# Paw skin sphingolipids in mice on a high fat versus a low fat diet

Male C57BL/6J mice were fed a high fat or a low fat diet for 24 weeks, and both groups received vehicle injections. Sphingolipids in paw skin were then measured by targeted LC-MS/MS. The panel covers ceramides, including 1-deoxy species, which form when serine-palmitoyltransferase uses alanine in place of serine.

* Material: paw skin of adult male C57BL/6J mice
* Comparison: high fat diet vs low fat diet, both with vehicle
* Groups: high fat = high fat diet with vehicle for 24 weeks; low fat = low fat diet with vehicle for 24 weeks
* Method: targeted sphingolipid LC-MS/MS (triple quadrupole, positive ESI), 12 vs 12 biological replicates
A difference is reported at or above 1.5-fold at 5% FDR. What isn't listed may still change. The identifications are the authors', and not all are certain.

Of 47 compounds tested, 1 was higher and none lower in “high fat” than in “low fat”.

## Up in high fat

| compound | fold change | same direction in |
| --- | --- | --- |
| Cer 18:1;O/22:1 | 1.7× | 11/12 |

A 1-deoxyceramide with a monounsaturated 22-carbon acyl chain, Cer 18:1;O/22:1, is higher on the high fat diet.